**FA 8:0**

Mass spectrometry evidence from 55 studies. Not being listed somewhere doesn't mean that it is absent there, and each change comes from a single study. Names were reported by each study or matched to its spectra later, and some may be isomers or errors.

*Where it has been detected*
- blood plasma (Homo sapiens) — 13 studies
- blood serum (Mus musculus) — 6 studies
- blood serum (Homo sapiens) — 4 studies
- cecal contents (Mus musculus) — 3 studies
- blood plasma (Mus musculus) — 3 studies
- feces (Homo sapiens) — 2 studies
- heart (Mus musculus) — 2 studies
- colon contents (Mus musculus) — 2 studies
- right ventricle (Rattus norvegicus) — 2 studies
- milk (Bos taurus) — 1 study
- skeletal muscle (Bos taurus) — 1 study
- MDCK cells (Canis lupus familiaris) — 1 study
- edible part (Capsicum annuum) — 1 study
- larva (Danio rerio) — 1 study
- scalp (Homo sapiens) — 1 study
- blood serum (Homo sapiens with Plasmodium falciparum) — 1 study
- liver (Homo sapiens) — 1 study
- jejunum lumen (Homo sapiens) — 1 study
- HOG cells (Homo sapiens) — 1 study
- left ventricle (Homo sapiens) — 1 study
- cerebrospinal fluid (Homo sapiens) — 1 study
- MDS-L cells (Homo sapiens) — 1 study
- glioma stem cells (Homo sapiens) — 1 study
- edible part (Lactuca sativa) — 1 study
- liver (Macaca fascicularis) — 1 study
- blood serum (Macaca fascicularis) — 1 study
- hepatic portal vein serum (Macaca fascicularis) — 1 study
- cecal contents (Mus musculus with Clostridioides difficile) — 1 study
- lung (Mus musculus) — 1 study
- blood (Mus musculus) — 1 study
- feces (Mus musculus) — 1 study
- blood plasma (Mus musculus with Plasmodium chabaudi) — 1 study
- lung airways (Mus musculus) — 1 study
- cecum (Mus musculus with Escherichia coli) — 1 study
- cecum (Mus musculus) — 1 study
- colon mucosa (Mus musculus) — 1 study
- stomach contents (Mus musculus) — 1 study
- proximal small intestine contents (Mus musculus) — 1 study
- mid small intestine contents (Mus musculus) — 1 study
- distal small intestine contents (Mus musculus) — 1 study
- gastrocnemius muscle (Mus musculus) — 1 study
- red blood cells (Mus musculus) — 1 study
- edible part (Ocimum basilicum) — 1 study
- edible part (Olea europaea) — 1 study
- rumen fluid (Ovis aries) — 1 study
- fruit (Phoenix dactylifera) — 1 study
- edible part (Prunus persica) — 1 study
- hippocampus (Rattus norvegicus) — 1 study
- blood plasma (Rattus norvegicus) — 1 study
- edible part (Solanum lycopersicum) — 1 study
- edible part (Zea mays) — 1 study
- feces (microbial community with Homo sapiens) — 1 study